Homo sapiens COX8A Cytochrome c oxidase subunit 8A, mitochondrial [P10176]

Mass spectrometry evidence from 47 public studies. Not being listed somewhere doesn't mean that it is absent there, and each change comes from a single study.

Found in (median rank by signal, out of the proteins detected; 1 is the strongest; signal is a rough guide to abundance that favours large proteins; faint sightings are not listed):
• jejunum — rank 25 of 160 (1 study)
• left ventricle — rank 300 of 6200 (3 studies, 190 to 410)
• liver sinusoidal endothelial cells — rank 1100 of 6800 (1 study)
• skeletal muscle — rank 810 of 2700 (6 studies, 660 to 2400)
• EBC-1 cells — rank 1400 of 7100 (1 study)
• soleus muscle — rank 1400 of 5800 (1 study)
• hepatic stellate cells — rank 1700 of 6400 (1 study)
• primary hepatocytes — rank 910 of 1700 (1 study)
• HepaRG cells — rank 1200 of 2400 (1 study)
• MelJuSo cells — rank 2200 of 6700 (1 study)
• Merkel cell carcinoma xenograft tumor (Homo sapiens with Mus musculus) — rank 3300 of 11000 (1 study)
• bronchoalveolar lavage fluid — rank 2200 of 4600 (1 study)
• iPSC-derived cardiac cells — rank 3400 of 6800 (1 study)
• iPSC-derived myoblasts — rank 3200 of 5700 (1 study)
• granulosa cells — rank 2900 of 4600 (1 study)
• RPE-1 cells — rank 3100 of 4600 (1 study)
• MOLM-13 cells — rank 3500 of 5800 (1 study)
• HL-60 cells — rank 3500 of 5700 (1 study)
• MV4-11 cells — rank 4100 of 7700 (2 studies, 3500 to 4700)
• A549 cells — rank 4200 of 8100 (5 studies, 780 to 5600)
• SD-1 cells — rank 3700 of 5700 (1 study)
• hippocampal graft (Homo sapiens with Mus musculus) — rank 4500 of 7600 (1 study)
• SKM-1 cells — rank 4000 of 6000 (1 study)
• HEL92.1.7 cells — rank 4000 of 5800 (1 study)
• KG-1 cells — rank 4100 of 6000 (1 study)
• cultured cancer cells — rank 5100 of 8300 (1 study)

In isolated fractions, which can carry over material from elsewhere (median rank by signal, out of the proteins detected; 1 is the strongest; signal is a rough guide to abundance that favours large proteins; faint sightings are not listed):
• caudate nucleus, extracellular vesicles — rank 93 of 840 (1 study)
• prefrontal cortex, extracellular vesicles — rank 100 of 820 (1 study)
• hippocampus, extracellular vesicles — rank 250 of 870 (1 study)
• pancreatic cancer cell lines, nucleus — rank 590 of 2800 (1 study)
• Caco-2 cells, membranes — rank 630 of 2600 (1 study)
• PNT2 cells, membranes — rank 810 of 3000 (1 study)
• HCT116 cells, mitochondria — rank 790 of 2700 (1 study)

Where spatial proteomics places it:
• mitochondrion — MRC-5 cells, fibroblasts, HEK293 cells

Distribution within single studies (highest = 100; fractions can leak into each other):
• hepatocytes 100, Kupffer cells 27, liver sinusoidal endothelial cells 14, hepatic stellate cells 9

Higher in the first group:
• influenza A virus infection (18 h) vs mock [human A549 cells]: 1.7-fold (n=3)
• gefitinib-resistant HCC827/GR vs parental HCC827 [human HCC827 lung adenocarcinoma cells]: 1.8-fold (n=3)
• indisulam (24 h) vs DMSO [human HCT116 cells]: 1.6-fold (n=6)
• Torin2 (24 h) vs DMSO [human HMC3 microglial cells]: 3.1-fold (n=3)
• Ngn2-induced neurons (18 days) vs hiPSCs [human hiPSC-derived Ngn2-induced neurons vs human hiPSCs]: 4.6-fold (n=2)
• heterozygous USP7 knockout vs wild type, undifferentiated [human SH-SY5Y neuroblastoma cells]: 2-fold (n=3)
• retinoic acid in 10% FBS for 6 days vs undifferentiated [human SH-SY5Y neuroblastoma cells]: 6-fold (n=3)
• retinoic acid then retinoic acid plus TPA in 3% FBS for 6 days vs undifferentiated [human SH-SY5Y neuroblastoma cells]: 4.5-fold (n=3)

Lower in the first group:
• GTPBP8 knockout vs wild type [mitochondria isolated from human HEK293 cells]: 36-fold (n=3)
• iPSC 201B7 vs parental dermal fibroblasts [human induced pluripotent stem cells 201B7 vs human dermal fibroblasts HDF1388 in culture]: 2-fold (n=3)
• hepatocellular carcinoma tumor vs adjacent non-tumorous liver [immune cell-depleted cell pellets (tumor, hepatocyte and stromal cells) from liver tissue of patients with hepatocellular carcinoma]: 1.6-fold (n=29)
• SORD neuropathy vs healthy controls [gastrocnemius muscle biopsies from humans]: 16-fold (n=3)
• 7 days after wounding vs 1 day after wounding [full-thickness skin biopsies from leg wounds of healthy older adults]: 1.6-fold (n=14)

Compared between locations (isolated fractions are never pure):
• membrane/organelle fraction vs cytosol, resting cells [Homo sapiens CD4+ T cells]: 2.6-fold higher (n=3)
• hepatic stellate cells vs hepatocytes [Homo sapiens]: 11-fold lower (n=3)
• liver sinusoidal endothelial cells vs hepatocytes [Homo sapiens]: 6.3-fold lower (n=3)
• ductal organoids vs exocrine tissue [Homo sapiens]: 2.7-fold lower (n=2)